Rwdd1 – RWD domain-containing protein 1 in Mus musculus [Q9CQK7]

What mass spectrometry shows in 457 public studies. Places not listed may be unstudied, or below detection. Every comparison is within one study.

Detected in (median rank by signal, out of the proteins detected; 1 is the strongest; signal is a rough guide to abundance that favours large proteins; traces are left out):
• NSC-34 cells — rank 700 of 6300 (1 study)
• midbrain — rank 810 of 5100 (1 study)
• cultured hippocampal neurons — rank 910 of 4400 (1 study)
• cortical astrocytes — rank 1300 of 6500 (1 study)
• primary myoblasts — rank 1300 of 6000 (1 study)
• granulosa cells — rank 970 of 3200 (1 study)
• renal proximal tubule cells — rank 820 of 2000 (1 study)
• C2C12 myoblasts — rank 770 of 1700 (1 study)
• mini-oocytes — rank 1500 of 6000 (1 study)
• T cells — rank 1700 of 7400 (1 study)
• Hoxb8-derived macrophages — rank 1400 of 5100 (2 studies, 1400 to 1500)
• Neuro-2a cells — rank 1700 of 6900 (3 studies, 1200 to 2200)
• spinal cord stem cell cultures — rank 1400 of 4900 (1 study)
• intestine — rank 1800 of 7800 (2 studies, 1100 to 2500)
• hematopoietic progenitor cells — rank 1700 of 6600 (1 study)
• activated T cells — rank 1000 of 2300 (1 study)
• diaphragm — rank 1700 of 6100 (1 study)
• pancreas — rank 1800 of 7400 (2 studies, 1600 to 2100)
• podocytes — rank 1900 of 7400 (1 study)
• hepatoma cells — rank 2000 of 8600 (1 study)
• Hepa 1-6 cells — rank 1700 of 6100 (2 studies, 740 to 2700)
• embryonic cerebral cortex — rank 1700 of 6200 (2 studies, 1600 to 1900)
• full-grown oocytes — rank 1300 of 3200 (2 studies, 1200 to 1300)
• IMG microglial cells — rank 2000 of 7700 (2 studies, 1800 to 2100)
• neuroblastoma tumor — rank 2100 of 8200 (2 studies, 1400 to 2700)
• mast cells — rank 1800 of 6600 (1 study)
• lens fiber cells — rank 1100 of 2300 (1 study)
• iKras PDAC cells — rank 1700 of 5100 (1 study)
• paw skin — rank 1900 of 6900 (2 studies)
• pancreatic cancer cells — rank 2000 of 7100 (1 study)
• immortalized bone marrow-derived macrophages — rank 1700 of 5100 (3 studies, 1600 to 3600)
• small cell lung cancer cells — rank 1800 of 5700 (1 study)
• C2C12 cells — rank 1900 of 6100 (2 studies, 1800 to 1900)
• inhibitory forebrain neurons — rank 1500 of 3800 (1 study)
• skin — rank 1800 of 5500 (2 studies)
• CLU177 cells — rank 1600 of 4100 (1 study)
• hippocampal CA pyramidal cell layer — rank 1500 of 3800 (1 study)
• lymph node T cells — rank 2100 of 7000 (1 study)
• KPK cells — rank 1500 of 3700 (1 study)
• N9 microglia — rank 2000 of 6300 (1 study)
• Hoxb8 progenitor cells — rank 1700 of 4800 (1 study)
• LM3 cells — rank 1900 of 5800 (1 study)
• calvarial osteoblasts — rank 1800 of 4800 (1 study)
• CD8+ T cells — rank 2100 of 6500 (14 studies, middle half 1800 to 3600)
• gonadal adipose tissue — rank 2100 of 6400 (1 study)
• forebrain excitatory neurons — rank 1800 of 4700 (1 study)
• sciatic nerve — rank 1900 of 5500 (6 studies, 1400 to 2200)
• pericytes — rank 1900 of 5000 (1 study)
• morula — rank 1700 of 4300 (2 studies, 1000 to 2500)
• lung adenocarcinoma cells — rank 2000 of 5500 (1 study)
• Y1 cells — rank 1600 of 3400 (1 study)
• colon — rank 2400 of 7500 (5 studies, 1300 to 4800)
• olfactory bulb — rank 1900 of 4800 (2 studies, 1400 to 2400)
• peritoneal macrophages — rank 2300 of 6800 (1 study)
• B16-F10 cells — rank 2400 of 7400 (1 study)
• mammary tumor cells — rank 1500 of 2800 (2 studies, 1400 to 1500)
• soleus muscle — rank 1900 of 4800 (5 studies, 1300 to 2800)
• mammary xenograft tumor (Homo sapiens with Mus musculus) — rank 2500 of 8100 (1 study)
• hippocampal neurons — rank 2400 of 7300 (2 studies, 1500 to 3300)
• somites — rank 2400 of 7500 (1 study)
• muscle — rank 1700 of 3500 (1 study)
• forebrain — rank 2500 of 7600 (1 study)
• heart left ventricle — rank 1800 of 3900 (2 studies, 1400 to 2200)
• brain — rank 2200 of 5800 (35 studies, middle half 1700 to 3000)
• natural killer cells — rank 1900 of 4600 (2 studies, 1700 to 2100)
• anterior presomitic mesoderm — rank 2500 of 7500 (1 study)
• MH22a cells — rank 2300 of 6300 (1 study)
• hepatocytes — rank 1700 of 3600 (4 studies, 590 to 3100)
• NIH-3T3 cells — rank 1900 of 4300 (7 studies, 850 to 2600)
• bone marrow neutrophils — rank 1900 of 4100 (2 studies, 1200 to 2600)
• embryonic fibroblasts — rank 2300 of 6400 (21 studies, middle half 1700 to 3000)
• skin fibroblasts — rank 2100 of 5400 (1 study)
• lens — rank 1600 of 3100 (2 studies)
• stomach — rank 2600 of 7700 (3 studies, 2500 to 4700)
• large intestine — rank 2500 of 7300 (1 study)
• marginal zone B cells — rank 2100 of 4900 (1 study)
• hypothalamus — rank 2400 of 6300 (5 studies, 760 to 3800)
• splenic marginal zone B cells — rank 2100 of 4900 (1 study)
• dentate gyrus granule cell layer — rank 1800 of 3700 (1 study)
• colon epithelial cells — rank 2300 of 5800 (2 studies, 1800 to 2700)
• activated B cells — rank 2700 of 7800 (2 studies, 2300 to 3000)
• tenocytes — rank 2400 of 6200 (1 study)
• striatum — rank 2300 of 5700 (7 studies, 750 to 3000)
• embryo head — rank 2600 of 7400 (1 study)
• neural stem cells — rank 1900 of 4000 (3 studies, 1000 to 2500)
• corpus callosum — rank 2200 of 5100 (2 studies, 1800 to 2600)
• C2C12 myotubes — rank 2100 of 4700 (2 studies, 1300 to 2900)
• CD4+ T cells — rank 2600 of 7100 (7 studies, 1300 to 4600)
• reticulocytes — rank 1400 of 2000 (1 study)
• oocytes — rank 1900 of 3700 (3 studies, 1400 to 3800)
• γδT17 cells — rank 2400 of 6100 (1 study)
• aorta — rank 2000 of 4000 (2 studies, 890 to 3000)
• BV-2 cells — rank 2400 of 6200 (3 studies, 2000 to 4000)
• MIN6 cells — rank 2800 of 8300 (1 study)
• heart — rank 2100 of 4700 (14 studies, middle half 1800 to 2800)
• pancreatic epithelial cells — rank 2300 of 5400 (1 study)
• nucleus accumbens — rank 2300 of 5400 (1 study)
• astrocytes — rank 2600 of 6800 (2 studies, 1400 to 3800)
• T-cell blasts — rank 2000 of 4100 (1 study)
• peripheral nerve — rank 1700 of 2900 (1 study)
• kidney — rank 2600 of 6600 (13 studies, middle half 2400 to 4000)
• pluripotent stem cells — rank 2700 of 7000 (1 study)
• neocortex — rank 2300 of 5100 (1 study)
• cerebral cortex — rank 2600 of 6600 (9 studies, middle half 1900 to 3500)
• pancreatic islets — rank 2500 of 5900 (5 studies, 1000 to 2900)
• gastruloids — rank 2300 of 5000 (1 study)
• spinal cord macrophages — rank 3000 of 8400 (1 study)
• retina — rank 2500 of 5800 (5 studies, 1600 to 3300)
• GT1-7 cells — rank 2000 of 3700 (1 study)
• thymus — rank 2900 of 7900 (2 studies, 2800 to 3000)
• liver — rank 2500 of 5700 (52 studies, middle half 1900 to 3100)
• posterior presomitic mesoderm — rank 2800 of 7400 (1 study)
• retinal progenitor cells — rank 2300 of 4700 (1 study)
• AML12 cells — rank 2100 of 4100 (3 studies, 1900 to 2700)
• jejunum — rank 2500 of 5400 (3 studies, 1000 to 5400)
• cerebellum — rank 2700 of 6600 (5 studies, 2400 to 3000)
• Pfa1 embryonic fibroblasts — rank 1800 of 2800 (1 study)
• embryonic stem cells — rank 2400 of 5100 (18 studies, middle half 2300 to 3100)
• spleen T cells — rank 2000 of 3300 (1 study)
• E0771 cells — rank 2600 of 6000 (1 study)
• prefrontal cortex — rank 2700 of 6200 (3 studies, 2000 to 3700)
• RAW264.7 cells — rank 2400 of 4900 (5 studies, 720 to 3600)
• cultured microglia — rank 2900 of 7000 (1 study)
• B16 cells — rank 2600 of 5600 (1 study)
• skeletal muscle — rank 2100 of 3800 (7 studies, 1200 to 2800)
• cytotoxic T cells — rank 2800 of 6600 (5 studies, 2300 to 2900)
• splenic red pulp macrophages — rank 2800 of 6400 (1 study)
• rectus femoris muscle — rank 1800 of 2700 (1 study)
• cortical cultures (Mus musculus with Human alphaherpesvirus 1) — rank 2200 of 4100 (1 study)
• lung tumor — rank 2400 of 4400 (1 study)
• neural retina — rank 2800 of 6200 (2 studies)
• adipose tissue — rank 2900 of 6500 (1 study)
• LLC cells — rank 2600 of 5500 (1 study)
• glomerulus — rank 2800 of 6200 (2 studies, 2300 to 3300)
• blastocyst — rank 2500 of 5100 (2 studies, 2400 to 2700)
• bEnd.3 cells — rank 2600 of 5300 (2 studies, 2300 to 2900)
• Th17 cells — rank 2400 of 4600 (2 studies, 2000 to 2900)
• hippocampus — rank 2600 of 5200 (21 studies, middle half 1900 to 3000)
• head — rank 2800 of 5800 (1 study)
• femur — rank 2900 of 6200 (1 study)
• bone marrow-derived macrophages — rank 2900 of 6300 (5 studies, 1700 to 3000)
• cortico-hippocampal neurons — rank 2300 of 3800 (1 study)
• macrophages — rank 2700 of 5500 (2 studies, 2700 to 2800)
• brown adipose tissue — rank 2900 of 6000 (5 studies, 1900 to 5500)
• epididymal white adipose tissue — rank 2900 of 6200 (3 studies, 2400 to 3300)
• MutuDC cells — rank 3000 of 6400 (1 study)
• muscle stem cells — rank 2900 of 5900 (2 studies, 2400 to 3400)
• glomeruli — rank 3700 of 9700 (1 study)
• cortical neurons — rank 2900 of 5800 (6 studies, 2000 to 3100)
• activated splenocytes — rank 2700 of 5000 (1 study)
• lung — rank 3100 of 6800 (10 studies, middle half 2400 to 3700)
• Ba/F3 cells — rank 2500 of 4300 (2 studies, 1900 to 3100)
• dorsal root ganglion — rank 3400 of 7900 (3 studies, 1800 to 3500)
• liver sinusoidal endothelial cells — rank 3100 of 6500 (1 study)
• immortalized macrophages — rank 2700 of 4900 (1 study)
• ovary — rank 3200 of 6900 (2 studies, 2900 to 3600)
• right ventricle — rank 2700 of 4900 (3 studies, 2300 to 3100)
• spleen — rank 3400 of 7500 (9 studies, middle half 2700 to 3900)
• pelvis — rank 3100 of 6100 (1 study)
• cortex — rank 2900 of 5400 (2 studies, 2400 to 3300)
• back skin — rank 2400 of 3600 (1 study)
• KP-1 cells — rank 2400 of 3600 (1 study)
• kidney glomerulus — rank 3700 of 8800 (1 study)
• bone marrow-derived dendritic cells — rank 2200 of 3200 (1 study)
• testis — rank 3400 of 7200 (5 studies, 2400 to 4500)
• lung fibroblasts — rank 3400 of 7100 (1 study)
• circle of Willis — rank 2500 of 4000 (1 study)
• subcutaneous white adipose tissue — rank 3100 of 6100 (3 studies, 2300 to 3100)
• small intestine — rank 3100 of 6000 (2 studies, 2300 to 4000)
• cortical cultures — rank 2600 of 4200 (1 study)
• thoracic aorta — rank 3600 of 7900 (1 study)
• gonadal white adipocytes — rank 3600 of 7600 (1 study)
• preCFU-E bone marrow progenitors — rank 2700 of 4400 (1 study)
• forearm bone — rank 3300 of 6400 (1 study)
• colon (Mus musculus with Citrobacter rodentium) — rank 2800 of 4700 (1 study)
• MII oocytes — rank 3000 of 5200 (2 studies, 2900 to 3100)
• peritoneal mast cells — rank 2900 of 4700 (1 study)
• AML cells — rank 3100 of 5600 (1 study)
• gastrocnemius muscle — rank 2900 of 4700 (2 studies, 2700 to 3100)
• peritoneal exudate cells — rank 2900 of 4700 (1 study)
• left ventricle — rank 3000 of 4900 (4 studies, 2200 to 3800)
• late 1-cell embryo — rank 3100 of 5200 (2 studies, 3000 to 3200)
• lung neutrophils — rank 2700 of 4200 (1 study)
• blood progenitor cells — rank 3900 of 8300 (1 study)
• kidney tubules — rank 3300 of 6100 (2 studies)
• cortical neurons (Mus musculus with West Nile virus) — rank 3000 of 4800 (1 study)
• spinal cord neural stem cells — rank 3100 of 5400 (1 study)
• Pfa1 cells — rank 2700 of 4100 (1 study)
• microglia — rank 3400 of 6300 (7 studies, 1400 to 4000)
• thalamus — rank 4200 of 8800 (1 study)
• spermatocytes — rank 3700 of 7000 (1 study)
• pancreatic cancer organoids — rank 3200 of 5100 (1 study)
• left atrium — rank 3400 of 5500 (1 study)
• spermatogonia — rank 3500 of 5900 (2 studies, 2800 to 4300)
• fibroblasts — rank 3700 of 6400 (2 studies, 2900 to 4400)
• late 2-cell embryo — rank 3400 of 5200 (2 studies, 3200 to 3500)
• round spermatids — rank 3700 of 6100 (2 studies, 3400 to 3900)
• right atrium — rank 3600 of 5500 (1 study)
• mIMCD-3 cells — rank 3500 of 5100 (2 studies, 3200 to 3800)
• spleen B cells — rank 3800 of 5900 (2 studies, 3300 to 4300)
• colon epithelium (Mus musculus with Citrobacter rodentium) — rank 4000 of 6300 (1 study)
• primary neurons — rank 4900 of 9200 (1 study)
• preosteoclasts — rank 3900 of 5600 (1 study)
• ML-1 cells — rank 4400 of 7000 (1 study)
• bone marrow — rank 4600 of 7600 (2 studies, 3400 to 5800)
• B cells — rank 4100 of 6000 (1 study)
• CGR8 cells — rank 4100 of 6000 (1 study)
• bone marrow inflammatory monocytes — rank 4400 of 6700 (1 study)
• brain endothelial cells — rank 4700 of 7200 (1 study)
• subcutaneous adipose tissue — rank 5600 of 8700 (1 study)
• visceral adipose tissue — rank 5800 of 8700 (1 study)

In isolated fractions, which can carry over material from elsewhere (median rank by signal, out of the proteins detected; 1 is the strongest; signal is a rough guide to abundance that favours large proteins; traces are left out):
• stem cells, chromatin — rank 810 of 4300 (1 study)
• cortical neuron neurites, neurites — rank 890 of 4500 (1 study)
• mesothelial cells, cytosol — rank 940 of 4200 (1 study)
• C2C12 cells, cytoplasm — rank 1300 of 6900 (1 study)
• small intestinal epithelial cells, cytosol — rank 1100 of 4900 (1 study)
• kidney, nuclear extract — rank 1500 of 7200 (1 study)
• brain microvessels, microvascular fragments — rank 1700 of 9100 (1 study)
• striatum, synaptosomes — rank 1800 of 7800 (1 study)
• cortical neuron soma, soma — rank 1600 of 5800 (1 study)
• gonadal white adipocytes, culture medium — rank 2000 of 6900 (1 study)
• bone marrow, cytoplasm — rank 2200 of 7300 (1 study)

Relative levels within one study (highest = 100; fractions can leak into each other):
• liver 100, brain 93, kidney 82, gonadal adipose tissue 74, down to spleen 24
• fractions of neural stem cells: cytosol 100, whole 56, nucleus 9
• fractions of 4T1 cells: motile vesicles 100, blebbisomes 91, large extracellular vesicles 66, 2800 g pellet 47, down to small extracellular vesicles 33

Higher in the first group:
• LPS + IL-4 stimulation vs naive — primary B cells from mouse lymph nodes, activated in culture — 2.8-fold (n=3)
• activated vs naive — primary B cells from mouse lymph nodes — 2.2-fold (n=3)
• TLR9 ligand added vs none, in Rock1 knockout B cells stimulated with anti-IgM and anti-CD40 — splenic CD23+ B cells from mice, purified and stimulated in vitro — 1.3-fold (n=4)
• anti-CD40 (40 h) vs naive — B cells purified from lymph nodes of adult C57BL/6 mice — 2.6-fold (n=3)
• anti-CD40 + IL-4 (40 h) vs naive — B cells purified from lymph nodes of adult C57BL/6 mice — 1.7-fold (n=3)
• anti-IgM (40 h) vs naive — B cells purified from lymph nodes of adult C57BL/6 mice — 3.1-fold (n=3)
• anti-IgM + anti-CD40 (40 h) vs naive — B cells purified from lymph nodes of adult C57BL/6 mice — 3.6-fold (n=3); this study has 2 more such comparisons
• 48 h of epiblast-like cell induction vs untreated — mouse embryonic stem cells (E14TG2a) differentiated towards epiblast-like cells — 1.6-fold (n=4)
• serum/LIF steady state vs 2iL ground state — mouse E14Tg2a embryonic stem cells — 1.7-fold (n=3)
• epiblast-like stem cells (72 h) vs 2iL ground state — mouse E14Tg2a embryonic stem cells — 1.6-fold (n=3)
• 2iL to serum/LIF for 1 day vs 2iL — mouse E14Tg2a embryonic stem cells — 1.6-fold (n=3)
• 2iL to serum/LIF for 3 days vs 2iL — mouse E14Tg2a embryonic stem cells — 1.5-fold (n=3)
• epiblast-like cells (48 h differentiation) vs naive embryonic stem cells, both wild type — epiblast-like cells differentiated for 48 h from mouse J1 embryonic stem cells vs naive mouse J1 embryonic stem cells cultured in 2i/LIF — 1.8-fold (n=3)
• 96 h vs 0 h — mouse embryonic stem cell-derived gastruloids — 1.6-fold (n=3)
• 120 h vs 0 h — mouse embryonic stem cell-derived gastruloids — 1.8-fold (n=3)
• heterozygous Chchd10 mutant knock-in vs wild type — heart tissue of mice — 1.8-fold (n=4)
• GLP-1RA vs vehicle — hypothalamus of male diet-induced obese C57BL/6J mice — 2-fold (n=5)
• LPS (6 h) vs untreated — immortalized mouse macrophages (wild type) — 1.5-fold (n=3)
• LPS (6 h) vs untreated, in MARCKS knockout cells — immortalized mouse macrophages with CRISPR MARCKS knockout — 1.9-fold (n=3)
• LPS (24 h) vs untreated, in MARCKS knockout cells — immortalized mouse macrophages with CRISPR MARCKS knockout — 1.7-fold (n=3)
• high-fat diet-induced obesity vs chow-fed control — inguinal white adipose tissue of adult male C57BL/6J mice — 2.1-fold (n=5)
• hepatocyte Tsc1 knockout with RagA GTP vs wild type — livers of adult female mice after 24 h fasting — 1.5-fold (n=4)
• IL-4 vs untreated — cultured primary mouse mast cells — 1.6-fold (n=4)

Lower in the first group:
• low-quality vs standard-quality feeder layer, medium at 16 h — conditioned medium of lethally irradiated mouse 3T3-J2 fibroblast feeder cells — 2-fold (n=3)
• wild-type C. rodentium-attached cells (6 dpi) vs uninfected — EpCAM+ colonic epithelial cells sorted from distal colon of C57BL/6 mice — 1.6-fold (n=3)
• CRM12 C. rodentium-attached cells (6 dpi) vs uninfected — EpCAM+ colonic epithelial cells sorted from distal colon of C57BL/6 mice — 1.8-fold (n=3)
• C. rodentium-attached vs non-attached cells, wild-type infection at 6 dpi — EpCAM+ colonic epithelial cells sorted from distal colon of C57BL/6 mice — 1.4-fold (n=3)
• C. rodentium-attached vs non-attached cells, CRM12 infection at 6 dpi — EpCAM+ colonic epithelial cells sorted from distal colon of C57BL/6 mice — 1.6-fold (n=3)
• Clpp knockout vs control, both with non-targeting siRNA — immortalized mouse embryonic fibroblasts — 1.5-fold (n=3)
• CHIR99021 only (PD0325901 withdrawn) for 1 day vs 2iL — mouse E14Tg2a embryonic stem cells — 1.5-fold (n=3)
• day 4 neutrophils vs day 0 progenitors, control cells — neutrophils differentiated from mouse Hoxb8 cells for 4 days vs mouse Hoxb8 cell-derived progenitors, before differentiation — 2-fold (n=3)
• postnatal day 30 vs postnatal day 1, wild type — whole lenses of postnatal day 30 C57BL/6J mice vs whole lenses of postnatal day 1 C57BL/6J mice — 1.5-fold (n=3)
• Slc6a6 (TauT) knockout vs wild type — Lin-negative leukemia stem cells sorted from spleens of leukemic mice — 1.6-fold (n=5)
• 8F mini-oocytes (day 21) vs in vivo fully grown oocytes — oocyte-like cells (mini-oocytes) induced in culture from mouse embryonic stem cells vs fully grown oocytes collected from ovaries of mice — 1.6-fold (n=3)
• CpG vs mock — MutuDC dendritic cell line from mouse — 3.1-fold (n=3)
• valinomycin with oleic acid vs valinomycin alone — mouse NIH-3T3 fibroblasts — quantified only in Valinomycin (n=3)
• cerulein-induced acute pancreatitis vs sham — pancreas of mice — 1.5-fold (n=6)
• 24 h 2D culture of primary hepatocytes vs whole liver — primary hepatocytes isolated from liver of adult male C57BL/6NTac mice and 2D-cultured vs liver of adult male C57BL/6NTac mice — 2.5-fold (n=8)
• zygotene vs leptotene spermatocytes — sorted male germ cells from mouse testis — 1.6-fold (n=3)

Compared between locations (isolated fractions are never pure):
• MoVes vs small EVs — extracellular vesicles from mouse 4T1 breast cancer cells — 3.4-fold higher (n=3)
• brain capillary fraction vs whole brain lysate — Mus musculus — 3.7-fold lower (n=4)
• isolated brain endothelial cells vs full brain tissue — Mus musculus — quantified only in Full brain (n=4)
• kidney vs brain — Mus musculus — 1.5-fold lower (n=2)
• kidney vs liver, ZT4 — Mus musculus nuclear extract — 3-fold higher (n=3)
• liver vs brain — Mus musculus — 1.3-fold lower (n=2)
• nucleus vs whole cell input — mouse neural stem cells — 6-fold lower (n=4)
• nucleus vs cytosol — mouse neural stem cells — 11-fold lower (n=4)
• exosomes vs parental cell lysate — Mus musculus T-cell blasts — 2.9-fold lower (n=3)